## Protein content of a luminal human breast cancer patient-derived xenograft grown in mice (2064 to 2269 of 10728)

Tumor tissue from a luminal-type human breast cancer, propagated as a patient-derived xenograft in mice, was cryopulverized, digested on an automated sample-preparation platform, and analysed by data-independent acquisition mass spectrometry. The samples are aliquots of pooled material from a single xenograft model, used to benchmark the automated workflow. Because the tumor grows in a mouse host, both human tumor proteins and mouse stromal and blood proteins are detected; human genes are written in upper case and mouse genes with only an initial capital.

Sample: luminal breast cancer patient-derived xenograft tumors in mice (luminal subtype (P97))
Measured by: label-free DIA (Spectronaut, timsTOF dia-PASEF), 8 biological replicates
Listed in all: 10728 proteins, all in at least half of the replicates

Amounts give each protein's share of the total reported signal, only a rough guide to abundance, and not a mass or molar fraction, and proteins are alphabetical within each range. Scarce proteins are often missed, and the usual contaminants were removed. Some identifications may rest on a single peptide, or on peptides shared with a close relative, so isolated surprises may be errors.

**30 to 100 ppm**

| Gene | Accession | Description | Organism |
| --- | --- | --- | --- |
| ABRAXAS2 | Q15018 | BRISC complex subunit Abraxas 2 | Homo sapiens |
| Aco2 | Q99KI0 | Aconitate hydratase, mitochondrial | Mus musculus |
| ACOT8 | O14734 | Acyl-coenzyme A thioesterase 8 | Homo sapiens |
| ACOX3 | O15254 | Peroxisomal acyl-coenzyme A oxidase 3 | Homo sapiens |
| AGK | Q53H12 | Acylglycerol kinase, mitochondrial | Homo sapiens |
| ALDH5A1 | P51649 | Succinate-semialdehyde dehydrogenase, mitochondrial | Homo sapiens |
| Aldh7a1 | Q9DBF1 | Alpha-aminoadipic semialdehyde dehydrogenase | Mus musculus |
| Anp32a | O35381 | Acidic leucine-rich nuclear phosphoprotein 32 family member A | Mus musculus |
| APOL2 | Q9BQE5 | Apolipoprotein L2 | Homo sapiens |
| Atic | Q9CWJ9 | Bifunctional purine biosynthesis protein ATIC | Mus musculus |
| BCAM | P50895 | Basal cell adhesion molecule | Homo sapiens |
| BLMH | Q13867 | Bleomycin hydrolase | Homo sapiens |
| Blvrb | Q923D2 | Flavin reductase (NADPH) | Mus musculus |
| BRD4 | O60885 | Bromodomain-containing protein 4 | Homo sapiens |
| CA12 | O43570 | Carbonic anhydrase 12 | Homo sapiens |
| Cand1 | Q6ZQ38 | Cullin-associated NEDD8-dissociated protein 1 | Mus musculus |
| CASP7 | P55210 | Caspase-7 | Homo sapiens |
| CDK1 | P06493 | Cyclin-dependent kinase 1 | Homo sapiens |
| CDK5RAP3 | Q96JB5 | CDK5 regulatory subunit-associated protein 3 | Homo sapiens |
| CERS2 | Q96G23 | Ceramide synthase 2 | Homo sapiens |
| CHCHD7 | Q9BUK0 | Coiled-coil-helix-coiled-coil-helix domain-containing protein 7 | Homo sapiens |
| CHDH | Q8NE62 | Choline dehydrogenase, mitochondrial | Homo sapiens |
| Chil3 | O35744 | Chitinase-like protein 3 | Mus musculus |
| Ckap4 | Q8BMK4 | Cytoskeleton-associated protein 4 | Mus musculus |
| CLNS1A | P54105 | Methylosome subunit pICln | Homo sapiens |
| Cox6c | Q9CPQ1 | Cytochrome c oxidase subunit 6C | Mus musculus |
| CPSF1 | Q10570 | Cleavage and polyadenylation specificity factor subunit 1 | Homo sapiens |
| Crat | P47934 | Carnitine O-acetyltransferase | Mus musculus |
| CUL2 | Q13617 | Cullin-2 | Homo sapiens |
| DAP | P51397 | Death-associated protein 1 | Homo sapiens |
| DDI2 | Q5TDH0 | Protein DDI1 homolog 2 | Homo sapiens |
| DDX60 | Q8IY21 | Probable ATP-dependent RNA helicase DDX60 | Homo sapiens |
| DECR2 | Q9NUI1 | Peroxisomal 2,4-dienoyl-CoA reductase [(3E)-enoyl-CoA-producing] | Homo sapiens |
| Des | P31001 | Desmin | Mus musculus |
| DHCR24 | Q15392 | Delta(24)-sterol reductase | Homo sapiens |
| DHX8 | Q14562 | ATP-dependent RNA helicase DHX8 | Homo sapiens |
| Ehd4 | Q9EQP2 | EH domain-containing protein 4 | Mus musculus |
| Eif2s3x | Q9Z0N1 | Eukaryotic translation initiation factor 2 subunit 3, X-linked | Mus musculus |
| EIF4A3 | P38919 | Eukaryotic initiation factor 4A-III | Homo sapiens |
| EMC2 | Q15006 | ER membrane protein complex subunit 2 | Homo sapiens |
| EPS8L1 | Q8TE68 | Epidermal growth factor receptor kinase substrate 8-like protein 1 | Homo sapiens |
| ETFDH | Q16134 | Electron transfer flavoprotein-ubiquinone oxidoreductase, mitochondrial | Homo sapiens |
| EXOSC2 | Q13868 | Exosome complex component RRP4 | Homo sapiens |
| EXOSC3 | Q9NQT5 | Exosome complex component RRP40 | Homo sapiens |
| Fabp5 | Q05816 | Fatty acid-binding protein 5 | Mus musculus |
| FAHD1 | Q6P587 | Oxaloacetate tautomerase FAHD1, mitochondrial | Homo sapiens |
| FAHD2B | Q6P2I3 | Oxaloacetate tautomerase FAHD2B, mitochondrial | Homo sapiens |
| FAM114A1 | Q8IWE2 | Protein NOXP20 | Homo sapiens |
| Fam114a1 | Q9D281 | Protein Noxp20 | Mus musculus |
| FERMT2 | Q96AC1 | Fermitin family homolog 2 | Homo sapiens |
| FKBP1A | P62942 | Peptidyl-prolyl cis-trans isomerase FKBP1A | Homo sapiens |
| Galk1 | Q9R0N0 | Galactokinase | Mus musculus |
| GAPVD1 | Q14C86 | GTPase-activating protein and VPS9 domain-containing protein 1 | Homo sapiens |
| GCA | P28676 | Grancalcin | Homo sapiens |
| Gfm1 | Q8K0D5 | Elongation factor G, mitochondrial | Mus musculus |
| GIPC1 | O14908 | PDZ domain-containing protein GIPC1 | Homo sapiens |
| Glrx | Q9QUH0 | Glutaredoxin-1 | Mus musculus |
| GLTP | Q9NZD2 | Glycolipid transfer protein | Homo sapiens |
| GMPR2 | Q9P2T1 | GMP reductase 2 | Homo sapiens |
| Gnai2 | P08752 | Guanine nucleotide-binding protein G(i) subunit alpha-2 | Mus musculus |
| GNL3 | Q9BVP2 | Guanine nucleotide-binding protein-like 3 | Homo sapiens |
| GRWD1 | Q9BQ67 | Glutamate-rich WD repeat-containing protein 1 | Homo sapiens |
| HDLBP | Q00341 | Vigilin | Homo sapiens |
| HEXA | P06865 | Beta-hexosaminidase subunit alpha | Homo sapiens |
| HGS | O14964 | Hepatocyte growth factor-regulated tyrosine kinase substrate | Homo sapiens |
| Hmgb3 | O54879 | High mobility group protein B3 | Mus musculus |
| Hmgcs2 | P54869 | Hydroxymethylglutaryl-CoA synthase, mitochondrial | Mus musculus |
| HSP90AB3P | Q58FF7 | Putative heat shock protein HSP 90-beta-3 | Homo sapiens |
| HSPA14 | Q0VDF9 | Heat shock 70 kDa protein 14 | Homo sapiens |
| HTATIP2 | Q9BUP3 | Protein HTATIP2 | Homo sapiens |
| HTATSF1 | O43719 | 17S U2 SnRNP complex component HTATSF1 | Homo sapiens |
| IMPDH1 | P20839 | Inosine-5'-monophosphate dehydrogenase 1 | Homo sapiens |
| IMUP | Q9GZP8 | Immortalization up-regulated protein | Homo sapiens |
| IRF2BPL | Q9H1B7 | Probable E3 ubiquitin-protein ligase IRF2BPL | Homo sapiens |
| Ivd | Q9JHI5 | Isovaleryl-CoA dehydrogenase, mitochondrial | Mus musculus |
| KDM1A | O60341 | Lysine-specific histone demethylase 1A | Homo sapiens |
| KLC2 | Q9H0B6 | Kinesin light chain 2 | Homo sapiens |
| KRR1 | Q13601 | KRR1 small subunit processome component homolog | Homo sapiens |
| LAD1 | O00515 | Ladinin-1 | Homo sapiens |
| Lamb1 | P02469 | Laminin subunit beta-1 | Mus musculus |
| LANCL1 | O43813 | Glutathione S-transferase LANCL1 | Homo sapiens |
| LARP7 | Q4G0J3 | La-related protein 7 | Homo sapiens |
| Lsp1 | P19973 | Lymphocyte-specific protein 1 | Mus musculus |
| MACF1 | Q9UPN3 | Microtubule-actin cross-linking factor 1, isoforms 1/2/3/4/5 | Homo sapiens |
| Man2c1 | Q91W89 | Alpha-mannosidase 2C1 | Mus musculus |
| MAP7D1 | Q3KQU3 | MAP7 domain-containing protein 1 | Homo sapiens |
| MAPK14 | Q16539 | Mitogen-activated protein kinase 14 | Homo sapiens |
| Mapk3 | Q63844 | Mitogen-activated protein kinase 3 | Mus musculus |
| MDN1 | Q9NU22 | Midasin | Homo sapiens |
| MEPCE | Q7L2J0 | 7SK snRNA methylphosphate capping enzyme | Homo sapiens |
| MIPEP | Q99797 | Mitochondrial intermediate peptidase | Homo sapiens |
| Mmp19 | Q9JHI0 | Matrix metalloproteinase-19 | Mus musculus |
| MRPL50 | Q8N5N7 | Large ribosomal subunit protein mL50 | Homo sapiens |
| MRPL53 | Q96EL3 | Large ribosomal subunit protein mL53 | Homo sapiens |
| MRPS11 | P82912 | Small ribosomal subunit protein uS11m | Homo sapiens |
| MRPS15 | P82914 | Small ribosomal subunit protein uS15m | Homo sapiens |
| MRPS17 | Q9Y2R5 | Small ribosomal subunit protein uS17m | Homo sapiens |
| MRPS18B | Q9Y676 | Small ribosomal subunit protein mS40 | Homo sapiens |
| MYO1C | O00159 | Unconventional myosin-Ic | Homo sapiens |
| NAAA | Q02083 | N-acylethanolamine-hydrolyzing acid amidase | Homo sapiens |
| NACC1 | Q96RE7 | Nucleus accumbens-associated protein 1 | Homo sapiens |
| NDUFA11 | Q86Y39 | NADH dehydrogenase [ubiquinone] 1 alpha subcomplex subunit 11 | Homo sapiens |
| Ndufa12 | Q7TMF3 | NADH dehydrogenase [ubiquinone] 1 alpha subcomplex subunit 12 | Mus musculus |
| Ndufa6 | Q9CQZ5 | NADH dehydrogenase [ubiquinone] 1 alpha subcomplex subunit 6 | Mus musculus |
| NDUFB5 | O43674 | NADH dehydrogenase [ubiquinone] 1 beta subcomplex subunit 5, mitochondrial | Homo sapiens |
| NELFB | Q8WX92 | Negative elongation factor B | Homo sapiens |
| NFKB1 | P19838 | Nuclear factor NF-kappa-B p105 subunit | Homo sapiens |
| NFS1 | Q9Y697 | Cysteine desulfurase | Homo sapiens |
| NFU1 | Q9UMS0 | NFU1 iron-sulfur cluster scaffold homolog, mitochondrial | Homo sapiens |
| NPL | Q9BXD5 | N-acetylneuraminate lyase | Homo sapiens |
| NT5C | Q8TCD5 | 5'(3')-deoxyribonucleotidase, cytosolic type | Homo sapiens |
| NUBP2 | Q9Y5Y2 | Cytosolic Fe-S cluster assembly factor NUBP2 | Homo sapiens |
| NUDT9 | Q9BW91 | ADP-ribose pyrophosphatase, mitochondrial | Homo sapiens |
| NUP133 | Q8WUM0 | Nuclear pore complex protein Nup133 | Homo sapiens |
| NUP153 | P49790 | Nuclear pore complex protein Nup153 | Homo sapiens |
| NUP214 | P35658 | Nuclear pore complex protein Nup214 | Homo sapiens |
| Nup35 | Q8R4R6 | Nucleoporin NUP35 | Mus musculus |
| NUP43 | Q8NFH3 | Nucleoporin Nup43 | Homo sapiens |
| Oat | P29758 | Ornithine aminotransferase, mitochondrial | Mus musculus |
| OGA | O60502 | Protein O-GlcNAcase | Homo sapiens |
| Osgep | Q8BWU5 | tRNA N6-adenosine threonylcarbamoyltransferase | Mus musculus |
| P10404 | P10404 | MLV-related proviral Env polyprotein | Mus musculus |
| PDCD11 | Q14690 | Protein RRP5 homolog | Homo sapiens |
| PDIA5 | Q14554 | Protein disulfide-isomerase A5 | Homo sapiens |
| PDS5B | Q9NTI5 | Sister chromatid cohesion protein PDS5 homolog B | Homo sapiens |
| Pgd | Q9DCD0 | 6-phosphogluconate dehydrogenase, decarboxylating | Mus musculus |
| PGM1 | P36871 | Phosphoglucomutase-1 | Homo sapiens |
| PIR | O00625 | Pirin | Homo sapiens |
| PITRM1 | Q5JRX3 | Presequence protease, mitochondrial | Homo sapiens |
| PKP4 | Q99569 | Plakophilin-4 | Homo sapiens |
| Plin2 | P43883 | Perilipin-2 | Mus musculus |
| Plod1 | Q9R0E2 | Procollagen-lysine,2-oxoglutarate 5-dioxygenase 1 | Mus musculus |
| PMS2 | P54278 | Mismatch repair endonuclease PMS2 | Homo sapiens |
| PPAT | Q06203 | Amidophosphoribosyltransferase | Homo sapiens |
| PPP2R5A | Q15172 | Serine/threonine-protein phosphatase 2A 56 kDa regulatory subunit alpha isoform | Homo sapiens |
| PPP3CB | P16298 | Serine/threonine-protein phosphatase 2B catalytic subunit beta isoform | Homo sapiens |
| Prkcd | P28867 | Protein kinase C delta type | Mus musculus |
| Prkcsh | O08795 | Glucosidase 2 subunit beta | Mus musculus |
| PRPF3 | O43395 | U4/U6 small nuclear ribonucleoprotein Prp3 | Homo sapiens |
| PSIP1 | O75475 | PC4 and SFRS1-interacting protein | Homo sapiens |
| PTGR2 | Q8N8N7 | Prostaglandin reductase 2 | Homo sapiens |
| PTPN1 | P18031 | Tyrosine-protein phosphatase non-receptor type 1 | Homo sapiens |
| PUS1 | Q9Y606 | Pseudouridylate synthase 1 homolog | Homo sapiens |
| PWP1 | Q13610 | Periodic tryptophan protein 1 homolog | Homo sapiens |
| Pycr2 | Q922Q4 | Pyrroline-5-carboxylate reductase 2 | Mus musculus |
| RAD23A | P54725 | UV excision repair protein RAD23 homolog A | Homo sapiens |
| RBM27 | Q9P2N5 | RNA-binding protein 27 | Homo sapiens |
| RFC4 | P35249 | Replication factor C subunit 4 | Homo sapiens |
| RGS10 | O43665 | Regulator of G-protein signaling 10 | Homo sapiens |
| RIOX2 | Q8IUF8 | Ribosomal oxygenase 2 | Homo sapiens |
| RPIA | P49247 | Ribose-5-phosphate isomerase | Homo sapiens |
| Rpl6 | P47911 | Large ribosomal subunit protein eL6 | Mus musculus |
| RTN3 | O95197 | Reticulon-3 | Homo sapiens |
| Rtn4 | Q99P72 | Reticulon-4 | Mus musculus |
| RUFY1 | Q96T51 | RUN and FYVE domain-containing protein 1 | Homo sapiens |
| S100a13 | P97352 | Protein S100-A13 | Mus musculus |
| S100A9 | P06702 | Protein S100-A9 | Homo sapiens |
| Sacm1l | Q9EP69 | Phosphatidylinositol-3-phosphatase SAC1 | Mus musculus |
| SAE1 | Q9UBE0 | SUMO-activating enzyme subunit 1 | Homo sapiens |
| Samhd1 | Q60710 | Deoxynucleoside triphosphate triphosphohydrolase SAMHD1 | Mus musculus |
| Sart3 | Q9JLI8 | Spliceosome associated factor 3, U4/U6 recycling protein | Mus musculus |
| SDCBP | O00560 | Syntenin-1 | Homo sapiens |
| Sec16a | E9QAT4 | Protein transport protein Sec16A | Mus musculus |
| Serpinb1a | Q9D154 | Leukocyte elastase inhibitor A | Mus musculus |
| Serpinf2 | Q61247 | Alpha-2-antiplasmin | Mus musculus |
| SF3B5 | Q9BWJ5 | Splicing factor 3B subunit 5 | Homo sapiens |
| SH3GLB2 | Q9NR46 | Endophilin-B2 | Homo sapiens |
| SKIC8 | Q9GZS3 | Superkiller complex protein 8 | Homo sapiens |
| SMARCD2 | Q92925 | SWI/SNF-related matrix-associated actin-dependent regulator of chromatin subfamily D member 2 | Homo sapiens |
| SNRNP40 | Q96DI7 | U5 small nuclear ribonucleoprotein 40 kDa protein | Homo sapiens |
| SNRPA | P09012 | U1 small nuclear ribonucleoprotein A | Homo sapiens |
| SNRPB2 | P08579 | U2 small nuclear ribonucleoprotein B'' | Homo sapiens |
| SNX18 | Q96RF0 | Sorting nexin-18 | Homo sapiens |
| Snx2 | Q9CWK8 | Sorting nexin-2 | Mus musculus |
| Sri | Q6P069 | Sorcin | Mus musculus |
| Srrm1 | Q52KI8 | Serine/arginine repetitive matrix protein 1 | Mus musculus |
| SSH3 | Q8TE77 | Protein phosphatase Slingshot homolog 3 | Homo sapiens |
| STAM2 | O75886 | Signal transducing adapter molecule 2 | Homo sapiens |
| STAU1 | O95793 | Double-stranded RNA-binding protein Staufen homolog 1 | Homo sapiens |
| Stmn1 | P54227 | Stathmin | Mus musculus |
| STXBP3 | O00186 | Syntaxin-binding protein 3 | Homo sapiens |
| SUPT5H | O00267 | Transcription elongation factor SPT5 | Homo sapiens |
| Taldo1 | Q93092 | Transaldolase | Mus musculus |
| TBRG4 | Q969Z0 | FAST kinase domain-containing protein 4 | Homo sapiens |
| TMEM33 | P57088 | Transmembrane protein 33 | Homo sapiens |
| TRIM33 | Q9UPN9 | E3 ubiquitin-protein ligase TRIM33 | Homo sapiens |
| TRMT1 | Q9NXH9 | tRNA (guanine(26)-N(2))-dimethyltransferase | Homo sapiens |
| UBA5 | Q9GZZ9 | Ubiquitin-like modifier-activating enzyme 5 | Homo sapiens |
| Uba5 | Q8VE47 | Ubiquitin-like modifier-activating enzyme 5 | Mus musculus |
| UBAP2 | Q5T6F2 | Ubiquitin-associated protein 2 | Homo sapiens |
| UBTF | P17480 | Nucleolar transcription factor 1 | Homo sapiens |
| UBXN4 | Q92575 | UBX domain-containing protein 4 | Homo sapiens |
| UFSP2 | Q9NUQ7 | Ufm1-specific protease 2 | Homo sapiens |
| UNC45A | Q9H3U1 | Protein unc-45 homolog A | Homo sapiens |
| Uqcrc2 | Q9DB77 | Cytochrome b-c1 complex subunit 2, mitochondrial | Mus musculus |
| UROD | P06132 | Uroporphyrinogen decarboxylase | Homo sapiens |
| USP39 | Q53GS9 | Ubiquitin carboxyl-terminal hydrolase 39 | Homo sapiens |
| UTP4 | Q969X6 | U3 small nucleolar RNA-associated protein 4 homolog | Homo sapiens |
| VAMP8 | Q9BV40 | Vesicle-associated membrane protein 8 | Homo sapiens |
| VPS45 | Q9NRW7 | Vacuolar protein sorting-associated protein 45 | Homo sapiens |
| Wipf1 | Q8K1I7 | WAS/WASL-interacting protein family member 1 | Mus musculus |
| XPOT | O43592 | Exportin-T | Homo sapiens |
| XRCC1 | P18887 | DNA repair protein XRCC1 | Homo sapiens |
| Xrcc5 | P27641 | X-ray repair cross-complementing protein 5 | Mus musculus |
| YARS2 | Q9Y2Z4 | Tyrosine--tRNA ligase, mitochondrial | Homo sapiens |
| Ybx3 | Q9JKB3 | Y-box-binding protein 3 | Mus musculus |